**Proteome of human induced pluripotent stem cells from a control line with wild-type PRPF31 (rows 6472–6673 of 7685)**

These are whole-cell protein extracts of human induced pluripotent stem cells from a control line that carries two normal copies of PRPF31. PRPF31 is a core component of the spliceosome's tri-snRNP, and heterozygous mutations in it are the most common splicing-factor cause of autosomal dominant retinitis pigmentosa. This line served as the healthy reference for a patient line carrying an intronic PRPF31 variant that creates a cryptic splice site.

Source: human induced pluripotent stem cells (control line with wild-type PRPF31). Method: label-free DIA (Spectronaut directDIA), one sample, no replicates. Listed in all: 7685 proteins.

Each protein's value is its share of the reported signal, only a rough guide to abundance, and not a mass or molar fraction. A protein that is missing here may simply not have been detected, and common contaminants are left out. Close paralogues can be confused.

NET1 (Neuroepithelial cell-transforming gene 1 protein) [Q7Z628] | 3.2 ppm
ART5 (Ecto-ADP-ribosyltransferase 5) [Q96L15] | 3.2 ppm
SLC19A1 (Reduced folate transporter) [P41440] | 3.2 ppm
SLFN13 (Schlafen family member 13) [Q68D06] | 3.2 ppm
RYBP (RING1 and YY1-binding protein) [Q8N488] | 3.2 ppm
EFNB3 (Ephrin-B3) [Q15768] | 3.2 ppm
VPS13D (Intermembrane lipid transfer protein VPS13D) [Q5THJ4] | 3.2 ppm
MRPL42 (Large ribosomal subunit protein mL42) [Q9Y6G3] | 3.2 ppm
HAUS7 (HAUS augmin-like complex subunit 7) [Q99871] | 3.2 ppm
PPP1R35 (Protein phosphatase 1 regulatory subunit 35) [Q8TAP8] | 3.2 ppm
CHCHD6 (MICOS complex subunit MIC25) [Q9BRQ6] | 3.2 ppm
PCNT (Pericentrin) [O95613] | 3.2 ppm
DEF8 (Differentially expressed in FDCP 8 homolog) [Q6ZN54] | 3.2 ppm
FYCO1 (FYVE and coiled-coil domain-containing protein 1) [Q9BQS8] | 3.2 ppm
CEP44 (Centrosomal protein of 44 kDa) [Q9C0F1] | 3.2 ppm
HROB (Homologous recombination OB-fold protein) [Q8N3J3] | 3.2 ppm
MADD (MAP kinase-activating death domain protein) [Q8WXG6] | 3.2 ppm
GORAB (RAB6-interacting golgin) [Q5T7V8] | 3.2 ppm
UBXN2B (UBX domain-containing protein 2B) [Q14CS0] | 3.2 ppm
LIAS (Lipoyl synthase, mitochondrial) [O43766] | 3.2 ppm
PIGL (N-acetylglucosaminyl-phosphatidylinositol de-N-acetylase) [Q9Y2B2] | 3.2 ppm
FANCB (Fanconi anemia group B protein) [Q8NB91] | 3.2 ppm
CNTN1 (Contactin-1) [Q12860] | 3.2 ppm
FAM114A1 (Protein NOXP20) [Q8IWE2] | 3.2 ppm
SYN2 (Synapsin-2) [Q92777] | 3.2 ppm
PHF12 (PHD finger protein 12) [Q96QT6] | 3.2 ppm
ST6GAL1 (Beta-galactoside alpha-2,6-sialyltransferase 1) [P15907] | 3.1 ppm
MTCL1 (Microtubule cross-linking factor 1) [Q9Y4B5] | 3.1 ppm
DERL2 (Derlin-2) [Q9GZP9] | 3.1 ppm
RECQL4 (ATP-dependent DNA helicase Q4) [O94761] | 3.1 ppm
C6orf47 (Uncharacterized protein C6orf47) [O95873] | 3.1 ppm
TLE4 (Transducin-like enhancer protein 4) [Q04727] | 3.1 ppm
EPHB1 (Ephrin type-B receptor 1) [P54762] | 3.1 ppm
MYO10 (Unconventional myosin-X) [Q9HD67] | 3.1 ppm
RAB40C (Ras-related protein Rab-40C) [Q96S21] | 3.1 ppm
FHIP1A (FHF complex subunit HOOK-interacting protein 1A) [Q05DH4] | 3.1 ppm
CNMD (Leukocyte cell-derived chemotaxin 1) [O75829] | 3.1 ppm
IRS2 (Insulin receptor substrate 2) [Q9Y4H2] | 3.1 ppm
METTL25 (Probable methyltransferase-like protein 25) [Q8N6Q8] | 3.1 ppm
STAT6 (Signal transducer and activator of transcription 6) [P42226] | 3.1 ppm
USP42 (Ubiquitin carboxyl-terminal hydrolase 42) [Q9H9J4] | 3.1 ppm
ZMYND11 (Zinc finger MYND domain-containing protein 11) [Q15326] | 3.1 ppm
MSL3 (MSL complex subunit 3) [Q8N5Y2] | 3.1 ppm
HMGN1 (Non-histone chromosomal protein HMG-14) [P05114] | 3.1 ppm
RAD51 (DNA repair protein RAD51 homolog 1) [Q06609] | 3.1 ppm
IPO13 (Importin-13) [O94829] | 3.1 ppm
RAD17 (Cell cycle checkpoint protein RAD17) [O75943] | 3.1 ppm
ASAP1 (Arf-GAP with SH3 domain, ANK repeat and PH domain-containing protein 1) [Q9ULH1] | 3.1 ppm
RAB32 (Ras-related protein Rab-32) [Q13637] | 3.1 ppm
PIGG (GPI ethanolamine phosphate transferase 2, catalytic subunit) [Q5H8A4] | 3.1 ppm
ANKRD52 (Serine/threonine-protein phosphatase 6 regulatory ankyrin repeat subunit C) [Q8NB46] | 3.1 ppm
AGAP3 (Arf-GAP with GTPase, ANK repeat and PH domain-containing protein 3) [Q96P47] | 3.1 ppm
BRMS1L (Breast cancer metastasis-suppressor 1-like protein) [Q5PSV4] | 3.1 ppm
NOMO1 (BOS complex subunit NOMO1) [Q15155] | 3.1 ppm
SECISBP2L (Selenocysteine insertion sequence-binding protein 2-like) [Q93073] | 3.1 ppm
GTF2H3 (General transcription factor IIH subunit 3) [Q13889] | 3.1 ppm
GTPBP2 (GTP-binding protein 2) [Q9BX10] | 3.1 ppm
DESI2 (Deubiquitinase DESI2) [Q9BSY9] | 3.1 ppm
SERINC5 (Serine incorporator 5) [Q86VE9] | 3.1 ppm
TAX1BP1 (Tax1-binding protein 1) [Q86VP1] | 3.1 ppm
RASSF2 (Ras association domain-containing protein 2) [P50749] | 3.1 ppm
TTC31 (Tetratricopeptide repeat protein 31) [Q49AM3] | 3.1 ppm
LNPEP (Leucyl-cystinyl aminopeptidase) [Q9UIQ6] | 3.1 ppm
NRP2 (Neuropilin-2) [O60462] | 3.1 ppm
SORBS3 (Vinexin) [O60504] | 3.1 ppm
CHDH (Choline dehydrogenase, mitochondrial) [Q8NE62] | 3.1 ppm
EPG5 (Ectopic P granules protein 5 homolog) [Q9HCE0] | 3.1 ppm
MAN2C1 (Alpha-mannosidase 2C1) [Q9NTJ4] | 3.1 ppm
TMUB2 (Transmembrane and ubiquitin-like domain-containing protein 2) [Q71RG4] | 3 ppm
TRIR (Telomerase RNA component interacting RNase) [Q9BQ61] | 3 ppm
ZC3H8 (Zinc finger CCCH domain-containing protein 8) [Q8N5P1] | 3 ppm
NOL4L (Nucleolar protein 4-like) [Q96MY1] | 3 ppm
KPTN (KICSTOR complex protein kaptin) [Q9Y664] | 3 ppm
CASP9 (Caspase-9) [P55211] | 3 ppm
GOLM2 (Protein GOLM2) [Q6P4E1] | 3 ppm
TAOK2 (Serine/threonine-protein kinase TAO2) [Q9UL54] | 3 ppm
STK11 (Serine/threonine-protein kinase STK11) [Q15831] | 3 ppm
ABCD4 (Lysosomal cobalamin transporter ABCD4) [O14678] | 3 ppm
EPHB2 (Ephrin type-B receptor 2) [P29323] | 3 ppm
CDK19 (Cyclin-dependent kinase 19) [Q9BWU1] | 3 ppm
AP4E1 (AP-4 complex subunit epsilon-1) [Q9UPM8] | 3 ppm
PPCDC (Phosphopantothenoylcysteine decarboxylase) [Q96CD2] | 3 ppm
CENPQ (Centromere protein Q) [Q7L2Z9] | 3 ppm
FAM234B (Protein FAM234B) [A2RU67] | 3 ppm
PPP1R14A (Protein phosphatase 1 regulatory subunit 14A) [Q96A00] | 3 ppm
TXNRD3 (Thioredoxin reductase 3) [Q86VQ6] | 3 ppm
BIN3 (Bridging integrator 3) [Q9NQY0] | 3 ppm
CHD3 (Chromodomain-helicase-DNA-binding protein 3) [Q12873] | 3 ppm
CAV1 (Caveolin-1) [Q03135] | 3 ppm
PEX26 (Peroxisome assembly protein 26) [Q7Z412] | 3 ppm
MUTYH (Adenine DNA glycosylase) [Q9UIF7] | 3 ppm
STX12 (Syntaxin-12) [Q86Y82] | 3 ppm
COMMD2 (COMM domain-containing protein 2) [Q86X83] | 3 ppm
MLF1 (Myeloid leukemia factor 1) [P58340] | 3 ppm
ABL1 (Tyrosine-protein kinase ABL1) [P00519] | 3 ppm
EPC1 (Enhancer of polycomb homolog 1) [Q9H2F5] | 3 ppm
ELOVL7 (Very long chain fatty acid elongase 7) [A1L3X0] | 3 ppm
JADE2 (E3 ubiquitin-protein ligase Jade-2) [Q9NQC1] | 3 ppm
NDUFAF6 (NADH dehydrogenase (ubiquinone) complex I, assembly factor 6) [Q330K2] | 3 ppm
TJP3 (Tight junction protein ZO-3) [O95049] | 3 ppm
FAM171A1 (Protein FAM171A1) [Q5VUB5] | 3 ppm
RAB24 (Ras-related protein Rab-24) [Q969Q5] | 3 ppm
TTC21B (Tetratricopeptide repeat protein 21B) [Q7Z4L5] | 3 ppm
SERINC3 (Serine incorporator 3) [Q13530] | 3 ppm
LRP6 (Low-density lipoprotein receptor-related protein 6) [O75581] | 2.9 ppm
MED7 (Mediator of RNA polymerase II transcription subunit 7) [O43513] | 2.9 ppm
LRRC1 (Leucine-rich repeat-containing protein 1) [Q9BTT6] | 2.9 ppm
PABIR1 (PPP2R1A-PPP2R2A-interacting phosphatase regulator 1) [Q96E09] | 2.9 ppm
PLPP5 (Phospholipid phosphatase 5) [Q8NEB5] | 2.9 ppm
PRDM10 (PR domain zinc finger protein 10) [Q9NQV6] | 2.9 ppm
NDUFV3 (NADH dehydrogenase [ubiquinone] flavoprotein 3, mitochondrial) [P56181] | 2.9 ppm
AKTIP (AKT-interacting protein) [Q9H8T0] | 2.9 ppm
FAT1 (Protocadherin Fat 1) [Q14517] | 2.9 ppm
PPP1R11 (E3 ubiquitin-protein ligase PPP1R11) [O60927] | 2.9 ppm
PEX10 (Peroxisome biogenesis factor 10) [O60683] | 2.9 ppm
POMGNT1 (Protein O-linked-mannose beta-1,2-N-acetylglucosaminyltransferase 1) [Q8WZA1] | 2.9 ppm
UBE2J2 (Ubiquitin-conjugating enzyme E2 J2) [Q8N2K1] | 2.9 ppm
SH3BP5L (SH3 domain-binding protein 5-like) [Q7L8J4] | 2.9 ppm
STXBP6 (Syntaxin-binding protein 6) [Q8NFX7] | 2.9 ppm
SLC23A2 (Solute carrier family 23 member 2) [Q9UGH3] | 2.9 ppm
PRODH (Proline dehydrogenase 1, mitochondrial) [O43272] | 2.9 ppm
DPH7 (Diphthine methyltransferase) [Q9BTV6] | 2.9 ppm
YAE1 (Protein YAE1 homolog) [Q9NRH1] | 2.9 ppm
MSRA (Mitochondrial peptide methionine sulfoxide reductase) [Q9UJ68] | 2.9 ppm
ZFYVE9 (Zinc finger FYVE domain-containing protein 9) [O95405] | 2.9 ppm
REXO1 (RNA exonuclease 1 homolog) [Q8N1G1] | 2.9 ppm
FAN1 (Fanconi-associated nuclease 1) [Q9Y2M0] | 2.9 ppm
CEP55 (Centrosomal protein of 55 kDa) [Q53EZ4] | 2.9 ppm
ANKRD27 (Ankyrin repeat domain-containing protein 27) [Q96NW4] | 2.9 ppm
NHERF2 (Na(+)/H(+) exchange regulatory cofactor NHE-RF2) [Q15599] | 2.9 ppm
SIPA1L3 (Signal-induced proliferation-associated 1-like protein 3) [O60292] | 2.9 ppm
NCOA3 (Nuclear receptor coactivator 3) [Q9Y6Q9] | 2.9 ppm
AKT1S1 (Proline-rich AKT1 substrate 1) [Q96B36] | 2.9 ppm
RTTN (Rotatin) [Q86VV8] | 2.9 ppm
CNNM4 (Metal transporter CNNM4) [Q6P4Q7] | 2.9 ppm
MAP4K2 (Mitogen-activated protein kinase kinase kinase kinase 2) [Q12851] | 2.9 ppm
ARHGEF39 (Rho guanine nucleotide exchange factor 39) [Q8N4T4] | 2.9 ppm
NCAPH2 (Condensin-2 complex subunit H2) [Q6IBW4] | 2.9 ppm
EML3 (Echinoderm microtubule-associated protein-like 3) [Q32P44] | 2.9 ppm
DOP1B (Protein DOP1B) [Q9Y3R5] | 2.9 ppm
YBX2 (Y-box-binding protein 2) [Q9Y2T7] | 2.9 ppm
AFTPH (Aftiphilin) [Q6ULP2] | 2.9 ppm
APBA3 (Amyloid-beta A4 precursor protein-binding family A member 3) [O96018] | 2.9 ppm
ETS1 (Protein C-ets-1) [P14921] | 2.9 ppm
CEP20 (Centrosomal protein 20) [Q96NB1] | 2.8 ppm
RFX3 (Transcription factor RFX3) [P48380] | 2.8 ppm
AMN1 (Protein AMN1 homolog) [Q8IY45] | 2.8 ppm
SUMF1 (Formylglycine-generating enzyme) [Q8NBK3] | 2.8 ppm
GPS2 (G protein pathway suppressor 2) [Q13227] | 2.8 ppm
XYLT2 (Xylosyltransferase 2) [Q9H1B5] | 2.8 ppm
MYMX (Protein myomixer) [A0A1B0GTQ4] | 2.8 ppm
SUCO (SUN domain-containing ossification factor) [Q9UBS9] | 2.8 ppm
SH2D4A (SH2 domain-containing protein 4A) [Q9H788] | 2.8 ppm
HS6ST1 (Heparan-sulfate 6-O-sulfotransferase 1) [O60243] | 2.8 ppm
AKT3 (RAC-gamma serine/threonine-protein kinase) [Q9Y243] | 2.8 ppm
CHMP4C (Charged multivesicular body protein 4c) [Q96CF2] | 2.8 ppm
ZNF444 (Zinc finger protein 444) [Q8N0Y2] | 2.8 ppm
UIMC1 (BRCA1-A complex subunit RAP80) [Q96RL1] | 2.8 ppm
CHST10 (Carbohydrate sulfotransferase 10) [O43529] | 2.8 ppm
PKN3 (Serine/threonine-protein kinase N3) [Q6P5Z2] | 2.8 ppm
SENP6 (Sentrin-specific protease 6) [Q9GZR1] | 2.8 ppm
BCL2L11 (Bcl-2-like protein 11) [O43521] | 2.8 ppm
CCDC186 (Coiled-coil domain-containing protein 186) [Q7Z3E2] | 2.8 ppm
SLX4 (Structure-specific endonuclease subunit SLX4) [Q8IY92] | 2.8 ppm
ARMC5 (Armadillo repeat-containing protein 5) [Q96C12] | 2.8 ppm
CD109 (CD109 antigen) [Q6YHK3] | 2.8 ppm
ARHGAP28 (Rho GTPase-activating protein 28) [Q9P2N2] | 2.8 ppm
MRGBP (MRG/MORF4L-binding protein) [Q9NV56] | 2.8 ppm
FBXO9 (F-box only protein 9) [Q9UK97] | 2.8 ppm
SHQ1 (Protein SHQ1 homolog) [Q6PI26] | 2.8 ppm
TMEM65 (Transmembrane protein 65) [Q6PI78] | 2.8 ppm
DYNC2LI1 (Cytoplasmic dynein 2 light intermediate chain 1) [Q8TCX1] | 2.8 ppm
HSPA12B (Heat shock 70 kDa protein 12B) [Q96MM6] | 2.8 ppm
SYDE1 (Rho GTPase-activating protein SYDE1) [Q6ZW31] | 2.8 ppm
PDZRN3 (E3 ubiquitin-protein ligase PDZRN3) [Q9UPQ7] | 2.8 ppm
NCOA2 (Nuclear receptor coactivator 2) [Q15596] | 2.8 ppm
CIBAR1 (CBY1-interacting BAR domain-containing protein 1) [A1XBS5] | 2.8 ppm
FBXW9 (F-box/WD repeat-containing protein 9) [Q5XUX1] | 2.8 ppm
ZSCAN18 (Zinc finger and SCAN domain-containing protein 18) [Q8TBC5] | 2.8 ppm
TOMM40L (Mitochondrial import receptor subunit TOM40B) [Q969M1] | 2.8 ppm
NFKBIB (NF-kappa-B inhibitor beta) [Q15653] | 2.8 ppm
IFT88 (Intraflagellar transport protein 88 homolog) [Q13099] | 2.8 ppm
NINJ1 (Ninjurin-1) [Q92982] | 2.8 ppm
ZNF646 (Zinc finger protein 646) [O15015] | 2.8 ppm
SLC29A3 (Equilibrative nucleoside transporter 3) [Q9BZD2] | 2.7 ppm
FAM171A2 (Protein FAM171A2) [A8MVW0] | 2.7 ppm
ICMT (Protein-S-isoprenylcysteine O-methyltransferase) [O60725] | 2.7 ppm
TEDC1 (Tubulin epsilon and delta complex protein 1) [Q86SX3] | 2.7 ppm
CBLB (E3 ubiquitin-protein ligase CBL-B) [Q13191] | 2.7 ppm
CDC42EP1 (Cdc42 effector protein 1) [Q00587] | 2.7 ppm
PCGF1 (Polycomb group RING finger protein 1) [Q9BSM1] | 2.7 ppm
TAOK3 (Serine/threonine-protein kinase TAO3) [Q9H2K8] | 2.7 ppm
FHIP1B (FHF complex subunit HOOK-interacting protein 1B) [Q8N612] | 2.7 ppm
ADAM15 (Disintegrin and metalloproteinase domain-containing protein 15) [Q13444] | 2.7 ppm
USP37 (Ubiquitin carboxyl-terminal hydrolase 37) [Q86T82] | 2.7 ppm
SEC22A (Vesicle-trafficking protein SEC22a) [Q96IW7] | 2.7 ppm
SH2D3A (SH2 domain-containing protein 3A) [Q9BRG2] | 2.7 ppm
SPIN4 (Spindlin-4) [Q56A73] | 2.7 ppm
SCLT1 (Sodium channel and clathrin linker 1) [Q96NL6] | 2.7 ppm
FLT1 (Vascular endothelial growth factor receptor 1) [P17948] | 2.7 ppm
ARHGAP11A (Rho GTPase-activating protein 11A) [Q6P4F7] | 2.7 ppm
MTRF1L (Peptide chain release factor 1-like, mitochondrial) [Q9UGC7] | 2.7 ppm